Title: KSS1, Mitogen-activated protein kinase KSS1, Saccharomyces cerevisiae

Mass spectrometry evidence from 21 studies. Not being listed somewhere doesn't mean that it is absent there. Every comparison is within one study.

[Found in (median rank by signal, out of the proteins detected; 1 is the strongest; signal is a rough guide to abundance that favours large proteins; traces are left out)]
- cultured cells [rank 2300 of 4000 (19 studies, middle half 2000 to 2700)]

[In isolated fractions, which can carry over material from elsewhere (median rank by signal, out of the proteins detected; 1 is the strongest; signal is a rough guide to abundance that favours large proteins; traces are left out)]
- cultured cells, chromatin [rank 1300 of 4600 (1 study)]

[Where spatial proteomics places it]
- nucleus [yeast cells]

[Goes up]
- wild-type Saccharomyces cerevisiae cells grown in SCD medium; tunicamycin (4 h) vs untreated: 1.7x (n=4)
- Saccharomyces cerevisiae chemostat cultures at dilution rate 0.2 per hour; nitrogen limitation (C/N 50) vs carbon limitation: 1.6x (n=2)
- whole-cell homogenate of Saccharomyces cerevisiae (strain SSY122) cells grown in SCD medium; 8 mM DTT (2 h) vs untreated: 4.9x (n=3)